## Gna13 Guanine nucleotide-binding protein subunit alpha-13 in Rattus norvegicus [Q6Q7Y5]

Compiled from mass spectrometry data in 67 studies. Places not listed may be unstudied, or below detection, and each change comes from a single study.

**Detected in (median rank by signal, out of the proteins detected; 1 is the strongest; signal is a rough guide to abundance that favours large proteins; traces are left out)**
  atrial cardiomyocytes [no. 170 of 4400 (1 study)]
  Sertoli cells [no. 570 of 4400 (1 study)]
  NR8383 cells [no. 560 of 3700 (2 studies, 220 to 910)]
  cerebellar white matter [no. 750 of 4900 (1 study)]
  blood [no. 400 of 1400 (1 study)]
  spinal cord [no. 820 of 5500 (4 studies, 160 to 3600)]
  biotube graft [no. 530 of 1600 (1 study)]
  lung [no. 1000 of 5100 (3 studies, 1000 to 1600)]
  lateral septum [no. 900 of 3800 (1 study)]
  medial prefrontal cortex [no. 1000 of 4500 (1 study)]
  cerebellum molecular layer [no. 1100 of 5100 (1 study)]
  glomerulus [no. 1300 of 6200 (1 study)]
  nucleus accumbens [no. 1300 of 5900 (2 studies, 360 to 2200)]
  bone marrow mesenchymal stromal cells [no. 1500 of 7300 (1 study)]
  urine [no. 810 of 1900 (1 study)]
  INS-1E cells [no. 1900 of 10000 (1 study)]
  frontal cortex [no. 1500 of 5800 (2 studies, 1300 to 1600)]
  medial amygdala [no. 1300 of 4500 (1 study)]
  C6 cells [no. 740 of 1300 (1 study)]
  kidney [no. 1500 of 5100 (5 studies, 1400 to 2000)]
  trigeminal ganglion [no. 1500 of 4800 (1 study)]
  hippocampus [no. 1500 of 4600 (8 studies, middle half 1200 to 1500)]
  neurointermediate lobe of pituitary [no. 1900 of 7400 (2 studies, 1800 to 1900)]
  cortical neurons [no. 1600 of 4700 (1 study)]
  kidney tubules [no. 1800 of 5900 (1 study)]
  cardiomyocytes [no. 1800 of 5500 (1 study)]
  thymus [no. 1500 of 3800 (1 study)]
  brain [no. 1500 of 3300 (8 studies, middle half 1200 to 1600)]
  R28 cells [no. 1700 of 4200 (1 study)]
  spinal dorsal horn [no. 1100 of 1700 (1 study)]
  oligodendrocyte precursor cells [no. 1500 of 3400 (1 study)]
  colon [no. 1100 of 1800 (1 study)]
  neocortex [no. 1500 of 3300 (1 study)]
  spleen [no. 1400 of 2600 (1 study)]
  spermatocytes [no. 1800 of 4300 (1 study)]
  skeletal muscle [no. 1600 of 3400 (1 study)]
  prostate [no. 1800 of 3900 (1 study)]
  cochlea [no. 1400 of 2000 (1 study)]
  cerebral cortex [no. 2000 of 3900 (1 study)]
  testis [no. 2200 of 4200 (2 studies, 2000 to 2500)]
  heart [no. 2300 of 4600 (5 studies, 1800 to 2700)]
  liver [no. 2700 of 5900 (2 studies, 2000 to 3500)]
  left atrium [no. 2700 of 5600 (1 study)]
  right atrium [no. 2800 of 5700 (1 study)]
  heart left ventricle [no. 2100 of 3400 (3 studies, 490 to 2500)]
  INS-1 832/13 cells [no. 2100 of 3200 (1 study)]
  right ventricle [no. 2700 of 5300 (1 study)]
  left ventricle [no. 2700 of 5400 (1 study)]
  INS-1 cells [no. 2800 of 5000 (1 study)]
  spermatids [no. 2600 of 4200 (1 study)]
  primitive heart tube [no. 3700 of 7100 (1 study)]
  heart primordium [no. 4100 of 7200 (1 study)]
  cultured neuronal cells [no. 4000 of 6300 (1 study)]

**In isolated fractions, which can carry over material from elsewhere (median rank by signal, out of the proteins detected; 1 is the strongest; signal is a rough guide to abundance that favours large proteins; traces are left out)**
  INS-1E cells, membranes [no. 1100 of 9300 (1 study)]
  frontal cortex, synaptosomes [no. 1200 of 6700 (1 study)]
  L6 myoblasts, membranes [no. 1800 of 6200 (1 study)]
  INS-1E cells, nucleus [no. 2500 of 9300 (1 study)]

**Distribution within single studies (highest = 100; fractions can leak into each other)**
  brain 100, lung 92, kidney 56, spleen 48, down to liver 19
  lung 100, kidney 69, skeletal muscle 51, testis 31
  fractions of INS-1E cells: membranes 100, whole 49, nucleus 32, cytoplasm 6

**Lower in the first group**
  angiotumoroid (tumor cells plus microvascular fragments) vs microvascular fragment spheroid [angiotumoroids of primary rat breast tumor cells co-cultured with adipose-derived microvascular fragments in low-attachment culture vs spheroids of rat adipose-derived microvascular fragments grown in low-attachment culture]: 1.6× (n=4)
  7-day myotubes vs undifferentiated myoblasts [membrane-enriched fraction of rat L6 myoblast cell line differentiated into myotubes]: 1.4× (n=3)

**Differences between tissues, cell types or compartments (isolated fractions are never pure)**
  cytoplasm vs total lysate [Rattus norvegicus INS-1E cells]: 11× lower (n=3)
  membrane fraction vs total lysate [Rattus norvegicus INS-1E cells]: 1.6× higher (n=3)
  nucleus vs total lysate [Rattus norvegicus INS-1E cells]: 1.5× lower (n=3)
  liver vs brain [Rattus norvegicus]: 5.2× lower (n=8, technical repeats)
  testis vs kidney [Rattus norvegicus]: 2.2× lower (n=4)